FMO3 (Dimethylaniline monooxygenase) in Gallus gallus

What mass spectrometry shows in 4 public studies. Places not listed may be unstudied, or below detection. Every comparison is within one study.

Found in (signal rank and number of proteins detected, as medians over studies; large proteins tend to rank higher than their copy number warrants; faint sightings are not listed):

liver: #210 of 3300 (2 studies, 200 to 220)
bursa of Fabricius (Gallus gallus with Reticuloendotheliosis virus): #3000 of 5600 (1 study)

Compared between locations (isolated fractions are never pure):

migrasomes (collagen) vs cell body — Gallus gallus embryo cells — 1.5-fold higher (n=3)